## Polar metabolites in human osteosarcoma cell lines (negative-mode HILIC)

This panel covers untreated osteosarcoma lines from the Cancer Cell Line Encyclopedia, cultured in various standard media with fetal bovine serum. Polar metabolites were extracted in cold 80% methanol and measured by targeted HILIC mass spectrometry in negative ion mode. The method mainly captures organic acids, sugars and their phosphates, nucleotides and redox cofactors.

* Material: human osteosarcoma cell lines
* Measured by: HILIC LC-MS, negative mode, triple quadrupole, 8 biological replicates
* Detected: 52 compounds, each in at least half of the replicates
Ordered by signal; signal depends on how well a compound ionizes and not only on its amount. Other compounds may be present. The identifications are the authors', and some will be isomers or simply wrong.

1. Hexose
2. Lactic acid
3. Sorbitol
4. Malic acid
5. Succinic acid or Methylmalonic acid
6. Citric acid
7. Pantothenic acid
8. Glutathione
9. Phosphocreatine
10. Fumaric acid or Maleic acid or 2-Oxoisovaleric acid
11. Xanthine
12. Hexose phosphate
13. 2-Hydroxyglutaric acid
14. UDP-galactose or UDP-glucose
15. Uracil
16. NAD+
17. Uric acid | seen in 7 of 8
18. Inositol
19. Glycerol 3-phosphate
20. Cystathionine | seen in 7 of 8
21. Isocitric acid | seen in 7 of 8
22. 2-Oxoglutaric acid
23. Ribose 5-phosphate or Ribulose 5-phosphate
24. Uridine
25. Thymine | seen in 6 of 8
26. Glucuronic acid
27. 4-Pyridoxic acid | seen in 5 of 8
28. 2-Aminoadipic acid
29. Oxalic acid | seen in 7 of 8
30. Dihydroxyacetone phosphate or Glyceraldehyde 3-phosphate
31. 3-Phosphoglyceric acid | seen in 7 of 8
32. Adipic acid
33. Aconitic acid
34. AMP
35. Glutathione disulfide | seen in 7 of 8
36. Adenine | seen in 7 of 8
37. Cytidine | seen in 7 of 8
38. GMP | seen in 7 of 8
39. Inosine
40. Hypoxanthine | seen in 7 of 8
41. 6-Phosphogluconic acid | seen in 6 of 8
42. 3-Methyladipic acid or Pimelic acid | seen in 6 of 8
43. Guanosine
44. Erythrose 4-phosphate | seen in 6 of 8
45. 2-Hydroxybutyric acid | seen in 5 of 8
46. Malondialdehyde | seen in 6 of 8
47. Phosphoenolpyruvic acid | seen in 7 of 8
48. Kynurenine
49. dCMP | seen in 6 of 8
50. CMP
51. NADP+ | seen in 6 of 8
52. cAMP | seen in 5 of 8

Hexose, lactate and sorbitol dominate, followed by TCA-cycle intermediates and glutathione. Pantothenate, the vitamin precursor of coenzyme A, is supplied by the culture medium. Compounds ionize with different efficiencies, so positions in the ranking are approximate.